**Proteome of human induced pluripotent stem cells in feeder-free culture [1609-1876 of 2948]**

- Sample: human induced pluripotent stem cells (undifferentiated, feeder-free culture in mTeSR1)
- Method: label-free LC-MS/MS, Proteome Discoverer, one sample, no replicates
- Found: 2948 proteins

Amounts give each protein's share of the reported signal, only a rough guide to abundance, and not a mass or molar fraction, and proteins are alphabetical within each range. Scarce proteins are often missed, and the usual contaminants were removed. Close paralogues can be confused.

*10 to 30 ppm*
- AARS2, Alanine--tRNA ligase, mitochondrial
- AASDHPPT, L-aminoadipate-semialdehyde dehydrogenase-phosphopantetheinyl transferase
- ABI1, Abl interactor 1
- ACAA1, 3-ketoacyl-CoA thiolase, peroxisomal
- ACSL4, Long-chain-fatty-acid--CoA ligase 4
- AGRN, Agrin
- AK1, Adenylate kinase isoenzyme 1
- ANXA7, Annexin A7
- AP1M1, AP-1 complex subunit mu-1
- AP3M1, AP-3 complex subunit mu-1
- APLP2, Amyloid beta precursor like protein 2
- AQR, RNA helicase aquarius
- ARFGAP2, ADP-ribosylation factor GTPase-activating protein 2
- ARFIP1, Arfaptin-1
- ARID2, AT-rich interactive domain-containing protein 2
- ARMC6, Armadillo repeat-containing protein 6
- ARMCX1, Armadillo repeat-containing X-linked protein 1
- ARPC1A, Actin-related protein 2/3 complex subunit 1A
- ARPC2, Actin-related protein 2/3 complex subunit 2
- ASPH, Aspartyl/asparaginyl beta-hydroxylase
- ATL2, Atlastin-2
- ATOX1, Copper transport protein ATOX1
- ATP2B4, Plasma membrane calcium-transporting ATPase 4
- ATP6AP1, V-type proton ATPase subunit S1
- ATP6V0A1, V-type proton ATPase 116 kDa subunit a 1
- ATP6V1E1, V-type proton ATPase subunit E 1
- BCCIP, BRCA2 and CDKN1A-interacting protein
- BCKDHA, 2-oxoisovalerate dehydrogenase subunit alpha, mitochondrial
- BLVRB, Flavin reductase (NADPH)
- BRD3, Bromodomain-containing protein 3
- BRK1, Protein BRICK1
- C12orf57, Protein C10
- C1orf122, Uncharacterized protein C1orf122
- CAPG, Macrophage-capping protein
- CCDC137, Coiled-coil domain-containing protein 137
- CDCA7L, Cell division cycle-associated 7-like protein
- CDH3, Cadherin-3
- CETN2, Centrin-2
- CHMP2A, Charged multivesicular body protein 2a
- CLN6, Ceroid-lipofuscinosis neuronal protein 6
- CMAS, N-acylneuraminate cytidylyltransferase
- CMPK1, UMP-CMP kinase
- CNPY3, Protein canopy homolog 3
- COA3, Cytochrome c oxidase assembly factor 3 homolog, mitochondrial
- COL6A1, Collagen alpha-1(VI) chain
- COPG2, Coatomer subunit gamma-2
- COPS3, COP9 signalosome complex subunit 3
- COPS5, COP9 signalosome complex subunit 5
- COPS7B, COP9 signalosome complex subunit 7b
- CPNE3, Copine-3
- CPOX, Oxygen-dependent coproporphyrinogen-III oxidase, mitochondrial
- CSTB, Cystatin-B
- CTSB, Cathepsin B
- CUL3, Cullin-3
- CWC27, Spliceosome-associated protein CWC27 homolog
- CXADR, Coxsackievirus and adenovirus receptor
- DAG1, Dystroglycan 1
- DCAF7, DDB1- and CUL4-associated factor 7
- DCPS, m7GpppX diphosphatase
- DCTPP1, dCTP pyrophosphatase 1
- DDI2, Protein DDI1 homolog 2
- DDX54, ATP-dependent RNA helicase DDX54
- DHCR24, Delta(24)-sterol reductase
- DHRS4, Dehydrogenase/reductase SDR family member 4
- DNAJA3, DnaJ homolog subfamily A member 3, mitochondrial
- DNAJC10, DnaJ homolog subfamily C member 10
- DNASE2, Deoxyribonuclease-2-alpha
- DPYSL5, Dihydropyrimidinase-related protein 5
- DTYMK, Thymidylate kinase
- EIF2S2, Eukaryotic translation initiation factor 2 subunit 2
- EIF3G, Eukaryotic translation initiation factor 3 subunit G
- EMC10, ER membrane protein complex subunit 10
- ERC1, ELKS/Rab6-interacting/CAST family member 1
- EXOSC1, Exosome complex component CSL4
- EXOSC6, Exosome complex component MTR3
- EXOSC9, Exosome complex component RRP45
- F11R, Junctional adhesion molecule A
- FADS1, Acyl-CoA (8-3)-desaturase
- FAHD2A, Oxaloacetate tautomerase FAHD2A, mitochondrial
- FAM162A, Protein FAM162A
- FAR1, Fatty acyl-CoA reductase 1
- FKBP11, Peptidyl-prolyl cis-trans isomerase FKBP11
- FLNC, Filamin-C
- FLOT2, Flotillin-2
- GADD45GIP1, Large ribosomal subunit protein mL64
- GEMIN5, Gem-associated protein 5
- GGH, Gamma-glutamyl hydrolase
- GLS, Glutaminase kidney isoform, mitochondrial
- GNAS, Guanine nucleotide-binding protein G(s) subunit alpha isoforms XLas
- GNL2, Nucleolar GTP-binding protein 2
- GPD2, Glycerol-3-phosphate dehydrogenase, mitochondrial
- GPT2, Alanine aminotransferase 2
- GPX8, Probable glutathione peroxidase 8
- GTF2F1, General transcription factor IIF subunit 1
- GTF3C3, General transcription factor 3C polypeptide 3
- GTPBP1, GTP-binding protein 1
- H1-0, Histone H1.0
- HGS, Hepatocyte growth factor-regulated tyrosine kinase substrate
- HIBCH, 3-hydroxyisobutyryl-CoA hydrolase, mitochondrial
- HIP1, Huntingtin-interacting protein 1
- HNRNPA1L2, Heterogeneous nuclear ribonucleoprotein A1-like 2
- HSPA14, Heat shock 70 kDa protein 14
- HTATSF1, 17S U2 SnRNP complex component HTATSF1
- IARS2, Isoleucine--tRNA ligase, mitochondrial
- IK, Protein Red
- IMP3, U3 small nucleolar ribonucleoprotein protein IMP3
- ISOC1, Isochorismatase domain-containing protein 1
- KIF2A, Kinesin-like protein KIF2A
- LMAN2, Vesicular integral-membrane protein VIP36
- LRBA, Lipopolysaccharide-responsive and beige-like anchor protein
- LRPAP1, Alpha-2-macroglobulin receptor-associated protein
- LSG1, Large subunit GTPase 1 homolog
- LSM2, U6 snRNA-associated Sm-like protein LSm2
- LUC7L, Putative RNA-binding protein Luc7-like 1
- LUC7L3, Luc7-like protein 3
- LYAR, Cell growth-regulating nucleolar protein
- MAP1LC3B2, Microtubule-associated protein 1 light chain 3 beta 2
- MAP1S, Microtubule-associated protein 1S
- MAP2, Microtubule-associated protein 2
- METAP2, Methionine aminopeptidase 2
- MIA3, Transport and Golgi organization protein 1 homolog
- MMGT1, ER membrane protein complex subunit 5
- MRPL18, Large ribosomal subunit protein uL18m
- MRPL2, Large ribosomal subunit protein uL2m
- MRPL22, Large ribosomal subunit protein uL22m
- MRPL38, Large ribosomal subunit protein mL38
- MRPL4, Large ribosomal subunit protein uL4m
- MRPL47, Large ribosomal subunit protein uL29m
- MRPL51, Large ribosomal subunit protein mL51
- MRPS18A, Large ribosomal subunit protein mL66
- MRPS27, Small ribosomal subunit protein mS27
- MRPS31, Small ribosomal subunit protein mS31
- MRPS35, Small ribosomal subunit protein mS35
- MRPS5, Small ribosomal subunit protein uS5m
- MTX1, Metaxin-1
- MYCBP, c-Myc-binding protein
- NACC1, Nucleus accumbens-associated protein 1
- NAPA, Alpha-soluble NSF attachment protein
- NDUFA8, NADH dehydrogenase [ubiquinone] 1 alpha subcomplex subunit 8
- NDUFB9, NADH dehydrogenase [ubiquinone] 1 beta subcomplex subunit 9
- NDUFS2, NADH dehydrogenase [ubiquinone] iron-sulfur protein 2, mitochondrial
- NECTIN2, Nectin-2
- NFS1, Cysteine desulfurase
- NOP9, Nucleolar protein 9
- NSA2, Ribosome biogenesis protein NSA2 homolog
- NUDCD2, NudC domain-containing protein 2
- NUP205, Nuclear pore complex protein Nup205
- NUP37, Nucleoporin Nup37
- NUP54, Nucleoporin p54
- PAF1, RNA polymerase II-associated factor 1 homolog
- PAPSS1, Bifunctional 3'-phosphoadenosine 5'-phosphosulfate synthase 1
- PC, Pyruvate carboxylase, mitochondrial
- PCCB, Propionyl-CoA carboxylase beta chain, mitochondrial
- PCDH1, Protocadherin-1
- PCM1, Pericentriolar material 1 protein
- PCYOX1, Prenylcysteine oxidase 1
- PDCD10, Programmed cell death protein 10
- PDCD6, Programmed cell death protein 6
- PDE4DIP, Myomegalin
- PDLIM7, PDZ and LIM domain protein 7
- PHF6, PHD finger protein 6
- PIMREG, Protein PIMREG
- PITPNB, Phosphatidylinositol transfer protein beta isoform
- PITRM1, Presequence protease, mitochondrial
- PLCG1, 1-phosphatidylinositol 4,5-bisphosphate phosphodiesterase gamma-1
- PLOD1, Procollagen-lysine,2-oxoglutarate 5-dioxygenase 1
- PNKP, Bifunctional polynucleotide phosphatase/kinase
- POLE3, DNA polymerase epsilon subunit 3
- POLR1A, DNA-directed RNA polymerase I subunit RPA1
- POLR1E, DNA-directed RNA polymerase I subunit RPA49
- POLR1G, DNA-directed RNA polymerase I subunit RPA34
- PPHLN1, Periphilin-1
- PPIH, Peptidyl-prolyl cis-trans isomerase H
- PPIL3, Peptidyl-prolyl cis-trans isomerase-like 3
- PPME1, Protein phosphatase methylesterase 1
- PPP1R7, Protein phosphatase 1 regulatory subunit 7
- PPP2R2A, Serine/threonine-protein phosphatase 2A 55 kDa regulatory subunit B alpha isoform
- PRPS2, Ribose-phosphate pyrophosphokinase 2
- PRRC1, Protein PRRC1
- PSMD10, 26S proteasome non-ATPase regulatory subunit 10
- PSME1, Proteasome activator complex subunit 1
- PSMF1, Proteasome inhibitor PI31 subunit
- PTPA, Serine/threonine-protein phosphatase 2A activator
- PTPN23, Tyrosine-protein phosphatase non-receptor type 23
- PUM3, Pumilio homolog 3
- QTRT1, Queuine tRNA-ribosyltransferase catalytic subunit 1
- RAB5A, Ras-related protein Rab-5A
- RACGAP1, Rac GTPase-activating protein 1
- RAD50, DNA repair protein RAD50
- RBM22, Pre-mRNA-splicing factor RBM22
- RBM26, RNA-binding protein 26
- RBM28, RNA-binding protein 28
- RBP1, Retinol-binding protein 1
- REEP5, Receptor expression-enhancing protein 5
- REM2, GTP-binding protein REM 2
- RIOX1, Ribosomal oxygenase 1
- RNPEP, Aminopeptidase B
- RPL22L1, Ribosomal protein eL22-like
- RPL36A, Large ribosomal subunit protein eL42
- RRAS2, Ras-related protein R-Ras2
- SAR1A, Small COPII coat GTPase SAR1A
- SCAF8, SR-related and CTD-associated factor 8
- SCAMP1, Secretory carrier-associated membrane protein 1
- SCRN1, Secernin-1
- SDCBP, Syntenin-1
- SEC61A1, Protein transport protein Sec61 subunit alpha isoform 1
- SEPTIN6, Septin-6
- SFRP2, Secreted frizzled-related protein 2
- SH3BGRL, Adapter SH3BGRL
- SH3BGRL3, SH3 domain-binding glutamic acid-rich-like protein 3
- SH3PXD2B, SH3 and PX domain-containing protein 2B
- SLC25A22, Mitochondrial glutamate carrier 1
- SMS, Spermine synthase
- SNAP23, Synaptosomal-associated protein 23
- SNRPB2, U2 small nuclear ribonucleoprotein B''
- SNRPG, Small nuclear ribonucleoprotein G
- SNX27, Sorting nexin-27
- SORL1, Sortilin-related receptor
- SPATS2L, SPATS2-like protein
- SPCS3, Signal peptidase complex subunit 3
- SRBD1, S1 RNA-binding domain-containing protein 1
- SRP54, Signal recognition particle subunit SRP54
- SRPRA, Signal recognition particle receptor subunit alpha
- SRRM1, Serine/arginine repetitive matrix protein 1
- SSR1, Translocon-associated protein subunit alpha
- STAT1, Signal transducer and activator of transcription 1-alpha/beta
- STAT3, Signal transducer and activator of transcription 3
- STK4, Serine/threonine-protein kinase 4
- SUPT6H, Transcription elongation factor SPT6
- SURF6, Surfeit locus protein 6
- SYMPK, Symplekin
- TBCD, Tubulin-specific chaperone D
- TEX10, Testis-expressed protein 10
- TFG, Protein TFG
- THOP1, Thimet oligopeptidase
- TOMM34, Mitochondrial import receptor subunit TOM34
- TPBG, Trophoblast glycoprotein
- TRMT10C, tRNA methyltransferase 10 homolog C
- TSNAX, Translin-associated protein X
- TUBB4A, Tubulin beta-4A chain
- TWF2, Twinfilin-2
- TXLNA, Alpha-taxilin
- TXLNG, Gamma-taxilin
- TXNDC9, Thioredoxin domain-containing protein 9
- UBA3, NEDD8-activating enzyme E1 catalytic subunit
- UBA6, Ubiquitin-like modifier-activating enzyme 6
- UBXN7, UBX domain-containing protein 7
- UCK2, Uridine-cytidine kinase 2
- UQCRQ, Cytochrome b-c1 complex subunit 8
- USP9X, Ubiquitin carboxyl-terminal hydrolase 9X
- UTP3, Something about silencing protein 10
- UTP6, U3 small nucleolar RNA-associated protein 6 homolog
- VAT1L, Synaptic vesicle membrane protein VAT-1 homolog-like
- VPS29, Vacuolar protein sorting-associated protein 29
- WDR75, WD repeat-containing protein 75
- WDR82, WD repeat-containing protein 82
- XPNPEP1, Xaa-Pro aminopeptidase 1
- XRCC1, DNA repair protein XRCC1
- YARS2, Tyrosine--tRNA ligase, mitochondrial
- YTHDF3, YTH domain-containing family protein 3
- ZC3H11A, Zinc finger CCCH domain-containing protein 11A
- ZC3H4, Zinc finger CCCH domain-containing protein 4
- ZIC2, Zinc finger protein ZIC 2
- ZMYND8, MYND-type zinc finger-containing chromatin reader ZMYND8
- ZNF219, Zinc finger protein 219
- ZNF281, Zinc finger protein 281
- ZNF462, Zinc finger protein 462
- ZNF787, Zinc finger protein 787